Lipids and lipophilic metabolites in adult human blood plasma from a living kidney donor outcomes study (late-eluting positive-mode method)

Plasma from adults enrolled in a long-term outcomes study of living kidney donors was analysed by untargeted reversed-phase LC-MS/MS. This positive-ion method is tuned for hydrophobic compounds and mainly detects complex lipids, long-chain acylcarnitines and fat-soluble vitamins. The study's wider aim was to find plasma metabolites that reflect measured glomerular filtration rate.

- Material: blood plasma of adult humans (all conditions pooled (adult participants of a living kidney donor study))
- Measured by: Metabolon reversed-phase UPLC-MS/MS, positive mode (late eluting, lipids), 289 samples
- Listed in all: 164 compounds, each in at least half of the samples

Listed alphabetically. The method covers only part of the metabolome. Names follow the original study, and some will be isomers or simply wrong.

- alpha-Tocopherol
- Arachidonoylcholine
- beta-Cryptoxanthin
- Bilirubin; detected in 286 of 289
- Bilirubin (tentative); detected in 285 of 289
- Biliverdin
- CAR 10:0
- CAR 10:0;OH
- CAR 10:1
- CAR 11:1
- CAR 12:0
- CAR 12:1
- CAR 14:0
- CAR 14:1 (tentative)
- CAR 16:0
- CAR 16:1 (tentative)
- CAR 17:0 (tentative); detected in 256 of 289
- CAR 18:0
- CAR 18:0;DC (tentative); detected in 279 of 289
- CAR 18:1
- CAR 18:1;DC (tentative); detected in 216 of 289
- CAR 18:2 (tentative)
- CAR 18:3 (tentative); detected in 246 of 289
- CAR 20:1 (tentative); detected in 235 of 289
- CAR 20:2 (tentative); detected in 181 of 289
- CAR 20:3 (tentative); detected in 268 of 289
- CAR 20:4; detected in 286 of 289
- CAR 24:0 (tentative)
- CAR 26:0 (tentative)
- CAR 26:1 (tentative); detected in 286 of 289
- CAR 8:0
- CAR 9:0; detected in 199 of 289
- Carotene diol
- Cer 18:0;O2/16:0; detected in 250 of 289
- Cer 18:1;O2/16:0
- Cer 18:1;O2/18:0 (tentative); detected in 286 of 289
- Cer 18:2;O2/16:0 (tentative)
- Cer 18:2;O2/18:0 (tentative); detected in 197 of 289
- Cer 32:1;O2 (tentative); detected in 270 of 289
- Cholesterol
- cis-3,4-Methyleneheptanoylcarnitine
- DG 18:1_18:2
- DG 18:1_20:4 (tentative); detected in 211 of 289
- DG 18:2_18:2 (tentative); detected in 248 of 289
- DG 18:2_18:3 (tentative); detected in 205 of 289
- DG 18:2_20:4 (tentative); detected in 280 of 289
- DG 18:2_22:6 (tentative); detected in 187 of 289
- Dihomo-linolenoylcholine; detected in 285 of 289
- Docosahexaenoylcholine; detected in 283 of 289
- Eicosapentaenoylcholine; detected in 261 of 289
- gamma-Tocopherol or beta-Tocopherol
- Heme; detected in 199 of 289
- HexCer 18:1;O2/16:0
- HexCer 18:1;O2/18:0
- LacCer 18:1;O2/16:0
- Linoleoylcholine (tentative)
- LPC 16:0
- LPC 16:1 (tentative)
- LPC 18:0
- LPC 18:1
- LPC 18:2
- LPC 18:3 (tentative)
- LPC 20:4 (tentative)
- LPC 24:0; detected in 274 of 289
- LPC P-16:0 (tentative)
- LPE 16:0
- LPE 18:0
- LPE 18:1
- LPE 18:2 (tentative)
- LPE 20:4 (tentative)
- LPE P-16:0 (tentative)
- LPE P-18:0 (tentative)
- LPE P-18:1 (tentative)
- Oleoylcholine
- Palmitoylcholine
- PC 14:0/16:0
- PC 14:0/20:4 (tentative)
- PC 16:0/16:0
- PC 16:0/16:1 (tentative)
- PC 16:0/18:0
- PC 16:0/18:1
- PC 16:0/18:2
- PC 16:0/20:3 (tentative)
- PC 16:0/20:4
- PC 16:0/22:6
- PC 16:1/18:3 (tentative); detected in 250 of 289
- PC 18:0/18:1
- PC 18:0/18:2 (tentative)
- PC 18:0/20:4
- PC 18:0/22:6
- PC 18:1/22:6 (tentative)
- PC 18:2/18:2
- PC 18:2/18:3 (tentative); detected in 281 of 289
- PC 18:2/20:4 (tentative)
- PC P-16:0/16:0 (tentative)
- PC P-16:0/16:1 (tentative)
- PC P-16:0/18:1 (tentative)
- PC P-16:0/18:2 (tentative)
- PC P-16:0/20:4 (tentative)
- PE 16:0/18:1
- PE 16:0/18:2
- PE 16:0/20:4 (tentative)
- PE 16:0/22:6 (tentative)
- PE 18:0/18:1
- PE 18:0/18:2 (tentative)
- PE 18:0/20:4
- PE 18:0/22:6 (tentative); detected in 280 of 289
- PE 18:1/18:2 (tentative); detected in 261 of 289
- PE 18:1/20:4 (tentative); detected in 225 of 289
- PE 18:2_18:2 (tentative); detected in 190 of 289
- PE P-16:0/18:1 (tentative)
- PE P-16:0/18:2 (tentative)
- PE P-16:0/20:4 (tentative)
- PE P-18:0/18:1
- PE P-18:0/18:2 (tentative)
- PE P-18:0/20:4 (tentative)
- PE-Cer 18:1;O2/16:0
- PI 16:0/18:1 (tentative); detected in 285 of 289
- PI 16:0/18:2; detected in 283 of 289
- PI 16:0/20:4 (tentative)
- PI 18:0/18:2
- PI 18:0/20:4
- Piperine
- Retinol
- SM 18:0;O2/14:0 (tentative)
- SM 18:0;O2/16:0 (tentative)
- SM 18:0;O2/22:0 (tentative)
- SM 18:1;O2/14:0 or SM 16:1;O2/16:0 (tentative)
- SM 18:1;O2/16:0;O
- SM 18:1;O2/18:0
- SM 18:1;O2/18:1 or SM 18:2;O2/18:0
- SM 18:1;O2/22:0 (tentative)
- SM 18:1;O2/22:1 or SM 18:2;O2/22:0 or SM 16:1;O2/24:1 (tentative)
- SM 18:1;O2/23:0 (tentative)
- SM 18:1;O2/24:0
- SM 18:1;O2/24:1 or SM 18:2;O2/24:0 (tentative)
- SM 18:2;O2/16:0 or SM 18:1;O2/16:1 (tentative)
- SM 18:2;O2/18:1 (tentative)
- SM 18:2;O2/23:1 (tentative)
- SM 18:2;O2/24:2 (tentative)
- SM 31:1;O2 (tentative)
- SM 32:2;O2 (tentative)
- SM 33:1;O2 (tentative)
- SM 33:2;O2 (tentative)
- SM 34:1;O2
- SM 35:1;O2
- SM 36:0;O2 (tentative)
- SM 37:1;O2 (tentative)
- SM 38:0;O2 (tentative)
- SM 38:1;O2 (tentative)
- SM 38:2;O2 (tentative)
- SM 38:3;O2 (tentative)
- SM 39:1;O2 (tentative)
- SM 39:2;O2 (tentative)
- SM 40:3;O2 (tentative)
- SM 41:2;O2 (tentative)
- SM 42:3;O2 (tentative)
- SM 43:1;O2 (tentative); detected in 285 of 289
- Sphinganine; detected in 223 of 289
- Sphinganine 1-phosphate; detected in 279 of 289
- Sphingosine; detected in 273 of 289
- Sphingosine 1-phosphate
- Stearoyl ethanolamide; detected in 242 of 289
- Stearoylcholine (tentative)

This list has no ranking by abundance. It spans major plasma lipid classes: phosphatidylcholines, phosphatidylethanolamines including plasmalogens, sphingomyelins, ceramides, lysophospholipids and diacylglycerols. It also covers long-chain acylcarnitines, fatty-acyl cholines, carotenoids, tocopherols, retinol and the haem breakdown products bilirubin and biliverdin.